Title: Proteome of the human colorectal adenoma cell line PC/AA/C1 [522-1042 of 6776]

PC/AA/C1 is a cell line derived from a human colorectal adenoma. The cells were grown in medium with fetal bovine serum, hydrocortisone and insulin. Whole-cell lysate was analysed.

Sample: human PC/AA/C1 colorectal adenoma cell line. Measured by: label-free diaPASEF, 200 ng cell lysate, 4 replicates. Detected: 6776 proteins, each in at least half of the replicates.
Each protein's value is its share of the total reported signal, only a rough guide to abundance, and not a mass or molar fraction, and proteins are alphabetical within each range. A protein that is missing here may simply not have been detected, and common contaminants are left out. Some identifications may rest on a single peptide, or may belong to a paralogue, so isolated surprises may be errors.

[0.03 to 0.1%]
- Medium-chain specific acyl-CoA dehydrogenase, mitochondrial (ACADM)
- Adhesion G protein-coupled receptor E5 (ADGRE5)
- Annexin A11 (ANXA11)
- Annexin A4 (ANXA4)
- MICOS complex subunit MIC26 (APOO)
- Arginine and glutamate-rich protein 1 (ARGLU1)
- Rho GDP-dissociation inhibitor 1 (ARHGDIA)
- Copper transport protein ATOX1 (ATOX1)
- ATP synthase peripheral stalk subunit OSCP, mitochondrial (ATP5PO)
- V-type proton ATPase subunit F (ATP6V1F)
- V-type proton ATPase subunit G 1 (ATP6V1G1)
- Bcl2-associated agonist of cell death (BAD)
- Bcl-2-like protein 1 (BCL2L1)
- B-cell CLL/lymphoma 7 protein family member C (BCL7C)
- BCL2/adenovirus E1B 19 kDa protein-interacting protein 3-like (BNIP3L)
- BLOC-1-related complex subunit 5 (BORCS5)
- Core-binding factor subunit beta (CBFB)
- CD2 antigen cytoplasmic tail-binding protein 2 (CD2BP2)
- Membrane cofactor protein (CD46)
- Leukocyte surface antigen CD47 (CD47)
- Complement decay-accelerating factor (CD55)
- CD63 antigen (CD63)
- CD9 antigen (CD9)
- Hsp90 co-chaperone Cdc37 (CDC37)
- Cyclin-dependent kinase 2-associated protein 1 (CDK2AP1)
- Coiled-coil-helix-coiled-coil-helix domain-containing protein 5 (CHCHD5)
- Calcium homeostasis endoplasmic reticulum protein (CHERP)
- Charged multivesicular body protein 4b (CHMP4B)
- Methylosome subunit pICln (CLNS1A)
- COX assembly mitochondrial protein homolog (CMC1)
- Cx9C motif-containing protein 4 (CMC4)
- Cytochrome c oxidase assembly factor 7 (COA7)
- Collagen alpha-1(XVII) chain (COL17A1)
- Atypical kinase COQ8A, mitochondrial (COQ8A)
- Coronin-7 (CORO7)
- Lysosomal protective protein (CTSA)
- Cathepsin Z (CTSZ)
- Spliceosome-associated protein CWC15 homolog (CWC15)
- Dihydrolipoyllysine-residue succinyltransferase component of 2-oxoglutarate dehydrogenase complex, mitochondrial (DLST)
- Desmoglein-2 (DSG2)
- Destrin (DSTN)
- Enoyl-CoA hydratase, mitochondrial (ECHS1)
- Endothelial differentiation-related factor 1 (EDF1)
- Ephrin-B2 (EFNB2)
- Eukaryotic translation initiation factor 3 subunit F (EIF3F)
- Alpha-enolase (ENO1)
- Mammalian ependymin-related protein 1 (EPDR1)
- Enhancer of rudimentary homolog (ERH)
- Junctional adhesion molecule A (F11R)
- Fatty acid-binding protein, liver (FABP1)
- Tumor necrosis factor receptor superfamily member 6 (FAS)
- NADPH:adrenodoxin oxidoreductase, mitochondrial (FDXR)
- Mitochondrial fission 1 protein (FIS1)
- Peptidyl-prolyl cis-trans isomerase FKBP3 (FKBP3)
- Filamin-B (FLNB)
- Glutamyl-tRNA(Gln) amidotransferase subunit C, mitochondrial (GATC)
- Golgin subfamily A member 2 (GOLGA2)
- Golgin subfamily B member 1 (GOLGB1)
- Retinoic acid-induced protein 3 (GPRC5A)
- Histone H1.5 (H1-5)
- Heme oxygenase 2 (HMOX2)
- Heat shock protein HSP 90-beta (HSP90AB1)
- KH domain-containing, RNA-binding, signal transduction-associated protein 1 (KHDRBS1)
- Kinectin (KTN1)
- L-lactate dehydrogenase A chain (LDHA)
- L-lactate dehydrogenase B chain (LDHB)
- Mitochondrial proton/calcium exchanger protein (LETM1)
- LIM domain and actin-binding protein 1 (LIMA1)
- U6 snRNA-associated Sm-like protein LSm7 (LSM7)
- U6 snRNA-associated Sm-like protein LSm8 (LSM8)
- Cation-dependent mannose-6-phosphate receptor (M6PR)
- Protein MAL2 (MAL2)
- MANSC domain-containing protein 1 (MANSC1)
- Microtubule-associated protein 4 (MAP4)
- Methylmalonyl-CoA epimerase, mitochondrial (MCEE)
- Protein MIX23 (MIX23)
- 3-mercaptopyruvate sulfurtransferase (MPST)
- Small ribosomal subunit protein mS22 (MRPS22)
- Small ribosomal subunit protein bS1m (MRPS28)
- Methionine-R-sulfoxide reductase B2, mitochondrial (MSRB2)
- Nucleosome assembly protein 1-like 4 (NAP1L4)
- Gamma-soluble NSF attachment protein (NAPG)
- NFU1 iron-sulfur cluster scaffold homolog, mitochondrial (NFU1)
- Nucleoside diphosphate kinase B (NME2)
- NPC intracellular cholesterol transporter 2 (NPC2)
- GTPase NRas (NRAS)
- Nuclear migration protein nudC (NUDC)
- OCIA domain-containing protein 2 (OCIAD2)
- Ubiquitin thioesterase OTUB1 (OTUB1)
- Protein PAXX (PAXX)
- Pterin-4-alpha-carbinolamine dehydratase 2 (PCBD2)
- Peroxisomal membrane protein PEX14 (PEX14)
- Phosphoglycerate mutase 1 (PGAM1)
- 14 kDa phosphohistidine phosphatase (PHPT1)
- Putative phospholipase B-like 2 (PLBD2)
- Pyridoxine-5'-phosphate oxidase (PNPO)
- DNA polymerase epsilon subunit 3 (POLE3)
- Peptidyl-prolyl cis-trans isomerase F, mitochondrial (PPIF)
- Peptidyl-prolyl cis-trans isomerase H (PPIH)
- Protein phosphatase 1G (PPM1G)
- Proteasome activator complex subunit 3 (PSME3)
- Poliovirus receptor (PVR)
- Ras-related protein Rab-35 (RAB35)
- Ras-related C3 botulinum toxin substrate 1 (RAC1)
- Ras-related protein Ral-A (RALA)
- RNA guanine-N7 methyltransferase activating subunit (RAMAC)
- GTP-binding nuclear protein Ran (RAN)
- RNA-binding protein 10 (RBM10)
- Large ribosomal subunit protein uL11 (RPL12)
- Large ribosomal subunit protein eL18 (RPL18)
- Large ribosomal subunit protein eL27 (RPL27)
- Large ribosomal subunit protein uL4 (RPL4)
- Large ribosomal subunit protein eL8 (RPL7A)
- Small ribosomal subunit protein uS11 (RPS14)
- Small ribosomal subunit protein eS19 (RPS19)
- Small ribosomal subunit protein uS5 (RPS2)
- Small ribosomal subunit protein uS10 (RPS20)
- Small ribosomal subunit protein eS6 (RPS6)
- Ribosome-binding protein 1 (RRBP1)
- Syndecan-1 (SDC1)
- Succinate dehydrogenase [ubiquinone] iron-sulfur subunit, mitochondrial (SDHB)
- Serpin B5 (SERPINB5)
- Splicing factor 3A subunit 3 (SF3A3)
- Small glutamine-rich tetratricopeptide repeat-containing protein alpha (SGTA)
- Serine hydroxymethyltransferase, mitochondrial (SHMT2)
- Zinc transporter ZIP10 (SLC39A10)
- SWI/SNF-related matrix-associated actin-dependent regulator of chromatin subfamily E member 1 (SMARCE1)
- Small integral membrane protein 20 (SMIM20)
- U1 small nuclear ribonucleoprotein C (SNRPC)
- Small nuclear ribonucleoprotein Sm D2 (SNRPD2)
- Signal peptide peptidase-like 2A (SPPL2A)
- Spectrin alpha chain, non-erythrocytic 1 (SPTAN1)
- Sequestosome-1 (SQSTM1)
- Suppressor of tumorigenicity 14 protein (ST14)
- Synaptophysin-like protein 1 (SYPL1)
- Tax1-binding protein 3 (TAX1BP3)
- Protein TFG (TFG)
- Trans-Golgi network integral membrane protein 2 (TGOLN2)
- Tumor necrosis factor receptor superfamily member 10B (TNFRSF10B)
- 182 kDa tankyrase-1-binding protein (TNKS1BP1)
- Mitochondrial import receptor subunit TOM5 homolog (TOMM5)
- Trafficking protein particle complex subunit 3 (TRAPPC3)
- TSC22 domain family protein 1 (TSC22D1)
- Tubulin beta-2A chain (TUBB2A)
- Elongation factor Tu, mitochondrial (TUFM)
- Alpha-taxilin (TXLNA)
- Thioredoxin domain-containing protein 17 (TXNDC17)
- Ubiquitin-associated protein 2-like (UBAP2L)
- Ubiquitin-like protein 4A (UBL4A)
- Ubiquilin-2 (UBQLN2)
- Ubiquitin carboxyl-terminal hydrolase isozyme L5 (UCHL5)
- Cytochrome b-c1 complex subunit 1, mitochondrial (UQCRC1)
- Cytochrome b-c1 complex subunit 8 (UQCRQ)
- Ubiquitin-related modifier 1 (URM1)
- Vesicle-associated membrane protein 8 (VAMP8)
- Non-selective voltage-gated ion channel VDAC2 (VDAC2)
- Transcriptional coactivator YAP1 (YAP1)
- Zinc finger protein 324A (ZNF324/ZNF324B)

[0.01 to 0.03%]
- Actin-binding LIM protein 1 (ABLIM1)
- 3-ketoacyl-CoA thiolase, mitochondrial (ACAA2)
- Lysosomal acid phosphatase (ACP2)
- Disintegrin and metalloproteinase domain-containing protein 10 (ADAM10)
- Alpha-adducin (ADD1)
- Guanidino acid hydrolase, mitochondrial (AGMAT)
- Apoptosis-inducing factor 1, mitochondrial (AIFM1)
- A-kinase anchor protein 8 (AKAP8)
- CD166 antigen (ALCAM)
- Annexin A7 (ANXA7)
- Adipocyte plasma membrane-associated protein (APMAP)
- Amyloid-beta precursor protein (APP)
- Adenine phosphoribosyltransferase (APRT)
- ADP-ribosylation factor 5 (ARF5)
- ADP-ribosylation factor GTPase-activating protein 1 (ARFGAP1)
- cAMP-regulated phosphoprotein 19 (ARPP19)
- Ankyrin repeat and SOCS box protein 9 (ASB9)
- Sodium/potassium-transporting ATPase subunit beta-3 (ATP1B3)
- ATPase inhibitor, mitochondrial (ATP5IF1)
- Cell death regulator Aven (AVEN)
- Zinc-alpha-2-glycoprotein (AZGP1)
- Beta-2-microglobulin (B2M)
- N-acetyllactosaminide beta-1,3-N-acetylglucosaminyltransferase 2 (B3GNT2)
- N-acetyllactosaminide beta-1,3-N-acetylglucosaminyltransferase 3 (B3GNT3)
- Beta-1,4-galactosyltransferase 1 (B4GALT1)
- Apoptosis regulator BAX (BAX)
- Pre-mRNA-splicing factor SPF27 (BCAS2)
- Bcl-2-like protein 13 (BCL2L13)
- Bcl-2-associated transcription factor 1 (BCLAF1)
- BET1-like protein (BET1L)
- BLOC-1-related complex subunit 7 (BORCS7)
- Protein BRICK1 (BRK1)
- BSD domain-containing protein 1 (BSDC1)
- UPF0729 protein C18orf32 (C18orf32)
- Caspase activity and apoptosis inhibitor 1 (CAAP1)
- Cell adhesion molecule 1 (CADM1)
- Adenylyl cyclase-associated protein 1 (CAP1)
- F-actin-capping protein subunit alpha-1 (CAPZA1)
- F-actin-capping protein subunit beta (CAPZB)
- Calcium-regulated heat-stable protein 1 (CARHSP1)
- Coiled-coil domain-containing protein 12 (CCDC12)
- Coiled-coil domain-containing protein 9 (CCDC9)
- Coiled-coil domain-containing protein 90B, mitochondrial (CCDC90B)
- Copper chaperone for superoxide dismutase (CCS)
- T-complex protein 1 subunit gamma (CCT3)
- T-complex protein 1 subunit theta (CCT8)
- Lymphocyte function-associated antigen 3 (CD58)
- Anaphase-promoting complex subunit CDC26 (CDC26)
- CUB domain-containing protein 1 (CDCP1)
- Protein CDV3 homolog (CDV3)
- Cell adhesion molecule CEACAM1 (CEACAM1)
- CUGBP Elav-like family member 1 (CELF1)
- Craniofacial development protein 1 (CFDP1)
- Coiled-coil-helix-coiled-coil-helix domain-containing protein 10, mitochondrial (CHCHD10)
- MICOS complex subunit MIC25 (CHCHD6)
- Chromatin accessibility complex protein 1 (CHRAC1)
- Protein canopy homolog 3 (CNPY3)
- Cytochrome c oxidase assembly factor 3 homolog, mitochondrial (COA3)
- Cytochrome c oxidase assembly factor 4 homolog, mitochondrial (COA4)
- Coatomer subunit epsilon (COPE)
- Cytochrome c oxidase assembly protein COX20, mitochondrial (COX20)
- Cleavage and polyadenylation specificity factor subunit 6 (CPSF6)
- Cyclic AMP-responsive element-binding protein 1 (CREB1)
- Protein CREG1 (CREG1)
- Protein disulfide isomerase CRELD2 (CRELD2)
- Crk-like protein (CRKL)
- Cysteine and glycine-rich protein 1 (CSRP1)
- Cystatin-F (CST7)
- C-terminal-binding protein 1 (CTBP1)
- Catenin alpha-1 (CTNNA1)
- Catenin delta-1 (CTNND1)
- Dipeptidyl peptidase 1 (CTSC)
- Coxsackievirus and adenovirus receptor (CXADR)
- NADH-cytochrome b5 reductase 3 (CYB5R3)
- Cysteine-rich and transmembrane domain-containing protein 1 (CYSTM1)
- Dachshund homolog 1 (DACH1)
- Drebrin-like protein (DBNL)
- Dynactin subunit 3 (DCTN3)
- DCN1-like protein 3 (DCUN1D3)
- DET1- and DDB1-associated protein 1 (DDA1)
- N(G),N(G)-dimethylarginine dimethylaminohydrolase 1 (DDAH1)
- Putative hydrolase DDAH2 (DDAH2)
- DDRGK domain-containing protein 1 (DDRGK1)
- Probable ATP-dependent RNA helicase DDX17 (DDX17)
- 2,4-dienoyl-CoA reductase [(3E)-enoyl-CoA-producing], mitochondrial (DECR1)
- Protein DEK (DEK)
- DNA fragmentation factor subunit alpha (DFFA)
- DnaJ homolog subfamily A member 2 (DNAJA2)
- DNL-type zinc finger protein (DNLZ)
- Protein dpy-30 homolog (DPY30)
- Deoxyuridine 5'-triphosphate nucleotidohydrolase, mitochondrial (DUT)
- Dynein light chain 1, cytoplasmic (DYNLL1)
- Extracellular matrix protein 1 (ECM1)
- Eukaryotic translation initiation factor 1b (EIF1B)
- Eukaryotic translation initiation factor 4E (EIF4E)
- Emerin (EMD)
- Bis(5'-adenosyl)-triphosphatase ENPP4 (ENPP4)
- Alpha-endosulfine (ENSA)
- Epithelial cell adhesion molecule (EPCAM)
- Epsin-1 (EPN1)
- Epidermal growth factor receptor substrate 15 (EPS15)
- Epidermal growth factor receptor substrate 15-like 1 (EPS15L1)
- Fatty acid-binding protein 5 (FABP5)
- Protein FAM162A (FAM162A)
- Protein FAM177A1 (FAM177A1)
- Protocadherin Fat 1 (FAT1)
- Fumarate hydratase, mitochondrial (FH)
- Peptidyl-prolyl cis-trans isomerase FKBP9 (FKBP9)
- Formin-binding protein 4 (FNBP4)
- Folate receptor alpha (FOLR1)
- Ferritin heavy chain (FTH1)
- Ras GTPase-activating protein-binding protein 2 (G3BP2)
- H/ACA ribonucleoprotein complex subunit 1 (GAR1)
- Lysosomal acid glucosylceramidase (GBA1)
- GRIP and coiled-coil domain-containing protein 2 (GCC2)
- Glycine cleavage system H protein, mitochondrial (GCSH)
- Growth/differentiation factor 15 (GDF15)
- GDP-L-fucose synthase (GFUS)
- GRB10-interacting GYF protein 2 (GIGYF2)
- Glutaredoxin-3 (GLRX3)
- Glia maturation factor beta (GMFB)
- Guanine nucleotide-binding protein G(i) subunit alpha-3 (GNAI3)
- Golgi integral membrane protein 4 (GOLIM4)
- GPALPP motifs-containing protein 1 (GPALPP1)
- Growth factor receptor-bound protein 2 (GRB2)
- Glyoxylate reductase/hydroxypyruvate reductase (GRHPR)
- GRIP1-associated protein 1 (GRIPAP1)
- Transcription initiation factor IIA subunit 1 (GTF2A1)
- Histone H3-7 (H3-7)
- Hydroxyacyl-coenzyme A dehydrogenase, mitochondrial (HADH)
- Beta-hexosaminidase subunit alpha (HEXA)
- Protein HEXIM1 (HEXIM1)
- Hepatocyte growth factor-regulated tyrosine kinase substrate (HGS)
- Adenosine 5'-monophosphoramidase HINT3 (HINT3)
- HLA class I histocompatibility antigen, B alpha chain (HLA-B)
- High mobility group protein 20A (HMG20A)
- High mobility group protein HMG-I/HMG-Y (HMGA1)
- High mobility group protein B1 (HMGB1)
- High mobility group protein B2 (HMGB2)
- High mobility group protein B3 (HMGB3)
- Heterogeneous nuclear ribonucleoprotein A3 (HNRNPA3)
- Heterogeneous nuclear ribonucleoprotein F (HNRNPF)
- Heterogeneous nuclear ribonucleoprotein L (HNRNPL)
- Heterogeneous nuclear ribonucleoprotein M (HNRNPM)
- Heat shock factor-binding protein 1 (HSBP1)
- Heat shock protein HSP 90-alpha (HSP90AA1)
- Heat shock protein 105 kDa (HSPH1)
- Isocitrate dehydrogenase [NADP] cytoplasmic (IDH1)
- Isocitrate dehydrogenase [NADP], mitochondrial (IDH2)
- Interferon-induced 35 kDa protein (IFI35)
- Interleukin enhancer-binding factor 3 (ILF3)
- Immunity-related GTPase family Q protein (IRGQ)
- Ubiquitin-like protein ISG15 (ISG15)
- Isochorismatase domain-containing protein 2 (ISOC2)
- Pre-mRNA-splicing factor ISY1 homolog (ISY1)
- Inosine triphosphate pyrophosphatase (ITPA)
- Isovaleryl-CoA dehydrogenase, mitochondrial (IVD)
- Jupiter microtubule associated homolog 1 (JPT1)
- Junction plakoglobin (JUP)
- Kallikrein-6 (KLK6)
- Importin subunit alpha-4 (KPNA3)
- Laminin subunit beta-1 (LAMB1)
- Laminin subunit gamma-2 (LAMC2)
- Ragulator complex protein LAMTOR2 (LAMTOR2)
- Ragulator complex protein LAMTOR5 (LAMTOR5)
- Galectin-4 (LGALS4)
- Protein ERGIC-53 (LMAN1)
- LIM domain only protein 7 (LMO7)
- Lipoma-preferred partner (LPP)
- U6 snRNA-associated Sm-like protein LSm5 (LSM5)
- U6 snRNA-associated Sm-like protein LSm6 (LSM6)
- Acyl-protein thioesterase 2 (LYPLA2)
- Protein LZIC (LZIC)
- ADP-ribose glycohydrolase MACROD1 (MACROD1)
- MAPK-interacting and spindle-stabilizing protein-like (MAPK1IP1L)
- Microtubule-associated protein RP/EB family member 1 (MAPRE1)
- Matrin-3 (MATR3)
- Muscleblind-like protein 1 (MBNL1)
- Methylcrotonoyl-CoA carboxylase beta chain, mitochondrial (MCCC2)
- Mediator of RNA polymerase II transcription subunit 10 (MED10)
- Mediator of RNA polymerase II transcription subunit 29 (MED29)
- LRP chaperone MESD (MESD)
- Beta-1,4-mannosyl-glycoprotein 4-beta-N-acetylglucosaminyltransferase (MGAT3)
- Melanoma inhibitory activity protein 2 (MIA2)
- MICOS complex subunit MIC10 (MICOS10)
- Migration and invasion enhancer 1 (MIEN1)
- Corrinoid adenosyltransferase MMAB (MMAB)
- Matrix metalloproteinase-14 (MMP14)
- MRG/MORF4L-binding protein (MRGBP)
- Large ribosomal subunit protein mL42 (MRPL42)
- Large ribosomal subunit protein mL52 (MRPL52)
- Large ribosomal subunit protein mL62 (MRPL58)
- Small ribosomal subunit protein bS16m (MRPS16)
- Small ribosomal subunit protein mS31 (MRPS31)
- Mesothelin (MSLN)
- Cytochrome c oxidase subunit 2 (MT-CO2)
- Myotrophin (MTPN)
- Myosin-9 (MYH9)
- Myoferlin (MYOF)
- Nucleosome assembly protein 1-like 1 (NAP1L1)
- Nuclear cap-binding protein subunit 2 (NCBP2)
- Nuclear receptor coactivator 5 (NCOA5)
- NADH dehydrogenase [ubiquinone] 1 beta subcomplex subunit 10 (NDUFB10)
- NADH dehydrogenase [ubiquinone] 1 beta subcomplex subunit 11, mitochondrial (NDUFB11)
- NADH dehydrogenase [ubiquinone] 1 beta subcomplex subunit 4 (NDUFB4)
- NADH dehydrogenase [ubiquinone] 1 subunit C1, mitochondrial (NDUFC1)
- Nuclear transcription factor Y subunit beta (NFYB)
- Nuclear transcription factor Y subunit gamma (NFYC)
- H/ACA ribonucleoprotein complex subunit 2 (NHP2)
- Normal mucosa of esophagus-specific gene 1 protein (NMES1)
- Nucleolar protein 4-like (NOL4L)
- Non-POU domain-containing octamer-binding protein (NONO)
- 5'-nucleotidase (NT5E)
- FMR1-interacting protein NUFIP2 (NUFIP2)
- Nuclear mitotic apparatus protein 1 (NUMA1)
- Occludin (OCLN)
- 2-oxoglutarate dehydrogenase complex component E1 (OGDH)
- Protein PBDC1 (PBDC1)
- Phosphoenolpyruvate carboxykinase [GTP], mitochondrial (PCK2)
- Programmed cell death 6-interacting protein (PDCD6IP)
- Pyruvate dehydrogenase E1 component subunit beta, mitochondrial (PDHB)
- PDZ and LIM domain protein 5 (PDLIM5)
- Peflin (PEF1)
- Prefoldin subunit 4 (PFDN4)
- D-3-phosphoglycerate dehydrogenase (PHGDH)
- Protein PIGBOS1 (PIGBOS1)
- 5'-3' exonuclease PLD3 (PLD3)
- Plectin (PLEC)
- Pyridoxal phosphate homeostasis protein (PLPBP)
- Plastin-3 (PLS3)
- DNA-directed RNA polymerase II subunit RPB4 (POLR2D)
- DNA-directed RNA polymerase II subunit RPB9 (POLR2I)
- Paraoxonase (PON2)
- POU domain, class 2, transcription factor 1 (POU2F1)
- Peptidyl-prolyl cis-trans isomerase-like 1 (PPIL1)
- Phostensin (PPP1R18)
- Protein phosphatase 1 regulatory subunit 1B (PPP1R1B)
- Protein phosphatase inhibitor 2 (PPP1R2)
- Serine/threonine-protein phosphatase 2A catalytic subunit alpha isoform (PPP2CA)
- Serine/threonine-protein phosphatase 4 regulatory subunit 2 (PPP4R2)
- Polyglutamine-binding protein 1 (PQBP1)
- Major prion protein (PRNP)
- Proline-rich protein 15 (PRR15)
- Proteasome subunit alpha type-7 (PSMA7)
- Proteasome subunit beta type-2 (PSMB2)
- 26S proteasome non-ATPase regulatory subunit 8 (PSMD8)
- Polypyrimidine tract-binding protein 1 (PTBP1)
- Polypyrimidine tract-binding protein 2 (PTBP2)
- Prostaglandin E synthase 3 (PTGES3)
- Inactive tyrosine-protein kinase 7 (PTK7)
- Putative peptidyl-tRNA hydrolase PTRHD1 (PTRHD1)
- Ras-related protein Rab-14 (RAB14)
- Ras-related protein Rab-1A (RAB1A)
- UV excision repair protein RAD23 homolog A (RAD23A)
- RNA-binding protein 3 (RBM3)
- RNA-binding protein 4B (RBM4B)
- Transforming protein RhoA (RHOA)
- E3 ubiquitin-protein ligase RNF113A (RNF113A)
- E3 ubiquitin-protein ligase RNF126 (RNF126)
- Replication protein A 14 kDa subunit (RPA3)
- Large ribosomal subunit protein uL1 (RPL10A)
- Large ribosomal subunit protein uL5 (RPL11)
- Large ribosomal subunit protein eL13 (RPL13)
- Large ribosomal subunit protein uL13 (RPL13A)
- Large ribosomal subunit protein eL14 (RPL14)
- Large ribosomal subunit protein uL22 (RPL17)
- Large ribosomal subunit protein eL24 (RPL24)
- Large ribosomal subunit protein uL3 (RPL3)
- Large ribosomal subunit protein eL31 (RPL31)
- Large ribosomal subunit protein eL34 (RPL34)
- Large ribosomal subunit protein eL33 (RPL35A)
- Large ribosomal subunit protein eL36 (RPL36)
- Large ribosomal subunit protein uL18 (RPL5)
- Large ribosomal subunit protein uL30 (RPL7)
- Large ribosomal subunit protein uL2 (RPL8)
- Large ribosomal subunit protein uL10 (RPLP0)
- Ribonuclease P protein subunit p25 (RPP25)
- Small ribosomal subunit protein uS17 (RPS11)
- Small ribosomal subunit protein uS8 (RPS15A)
- Small ribosomal subunit protein uS9 (RPS16)
- Small ribosomal subunit protein eS26 (RPS26)
- Small ribosomal subunit protein eS27 (RPS27)
- Small ribosomal subunit protein eS1 (RPS3A)
- Small ribosomal subunit protein eS4, X isoform (RPS4X)
- Small ribosomal subunit protein uS7 (RPS5)
- Protein S100-A13 (S100A13)
- SAP30-binding protein (SAP30BP)
- Secretory carrier-associated membrane protein 2 (SCAMP2)
- Secretory carrier-associated membrane protein 3 (SCAMP3)
- Scavenger receptor class B member 1 (SCARB1)
- Protein transport protein Sec16A (SEC16A)
- Selenoprotein F (SELENOF)
- Serpin B6 (SERPINB6)
- Splicing factor 3B subunit 4 (SF3B4)
- Sideroflexin-1 (SFXN1)
- Shiftless antiviral inhibitor of ribosomal frameshifting protein (SHFL)
- Mitochondrial adenyl nucleotide antiporter SLC25A24 (SLC25A24)
- Proton-coupled zinc antiporter SLC30A1 (SLC30A1)
- Antileukoproteinase (SLPI)
- SWI/SNF complex subunit SMARCC1 (SMARCC1)
- Small integral membrane protein 12 (SMIM12)
- U2 small nuclear ribonucleoprotein A' (SNRPA1)
- Small nuclear ribonucleoprotein F (SNRPF)
- Transcription factor SOX-9 (SOX9)
- Nuclear autoantigen Sp-100 (SP100)
- Spectrin beta chain, non-erythrocytic 1 (SPTBN1)
- Serine/arginine repetitive matrix protein 2 (SRRM2)
- Serine/arginine-rich splicing factor 10 (SRSF10)
- Serine/arginine-rich splicing factor 11 (SRSF11)
- Sulfiredoxin-1 (SRXN1)
- Translocon-associated protein subunit delta (SSR4)
- Serine/threonine-protein kinase 24 (STK24)
- Syntaxin-4 (STX4)
- Succinate--CoA ligase [GDP-forming] subunit beta, mitochondrial (SUCLG2)
- Protein SGT1 homolog (SUGT1)
- Small VCP/p97-interacting protein (SVIP)
- Synapse-associated protein 1 (SYAP1)
- Heterogeneous nuclear ribonucleoprotein Q (SYNCRIP)
- Synaptojanin-2-binding protein (SYNJ2BP)
- Transforming acidic coiled-coil-containing protein 1 (TACC1)
- Transcription elongation factor A protein-like 4 (TCEAL4)
- Treacle protein (TCOF1)
- Telomeric repeat-binding factor 2-interacting protein 1 (TERF2IP)
- Testin (TES)
- Transcription factor A, mitochondrial (TFAM)
- Thyroid hormone receptor-associated protein 3 (THRAP3)
- Tight junction protein 1 (TJP1)
- Transketolase (TKT)
- Transmembrane emp24 domain-containing protein 9 (TMED9)
- Porimin (TMEM123)
- Cell cycle control protein 50A (TMEM30A)
- TATA element modulatory factor (TMF1)
- TOM1-like protein 2 (TOM1L2)
- TP53-binding protein 1 (TP53BP1)
- Tumor protein D52 (TPD52)
- Tetraspanin-3 (TSPAN3)
- Tetraspanin-6 (TSPAN6)
- U5 small nuclear ribonucleoprotein TSSC4 (TSSC4)
- Thiosulfate sulfurtransferase (TST)
- Tetratricopeptide repeat protein 1 (TTC1)
- Tubulin alpha-4A chain (TUBA4A)
- Gamma-taxilin (TXLNG)
- Ubiquitin-conjugating enzyme E2 A (UBE2A)
- Ubiquitin-conjugating enzyme E2 G2 (UBE2G2)
- Ubiquitin-conjugating enzyme E2 L3 (UBE2L3)
- Ubiquilin-4 (UBQLN4)
- UBX domain-containing protein 1 (UBXN1)
- UDP-glucose:glycoprotein glucosyltransferase 1 (UGGT1)
- Upstream stimulatory factor 1 (USF1)
- General vesicular transport factor p115 (USO1)
- Vesicle-associated membrane protein 3 (VAMP3)
- Prefoldin subunit 3 (VBP1)
- Villin-1 (VIL1)
- Vacuolar ATPase assembly integral membrane protein VMA21 (VMA21)
- Vacuolar protein sorting-associated protein VTA1 homolog (VTA1)
- Actin-binding protein WASF2 (WASF2)
- Pre-mRNA-splicing regulator WTAP (WTAP)
- Tyrosine--tRNA ligase, cytoplasmic (YARS1)
- 14-3-3 protein eta (YWHAH)
- Zinc finger CCCH domain-containing protein 14 (ZC3H14)
- Abscission/NoCut checkpoint regulator (ZFYVE19)
- Zinc finger protein 185 (ZNF185)
- Zyxin (ZYX)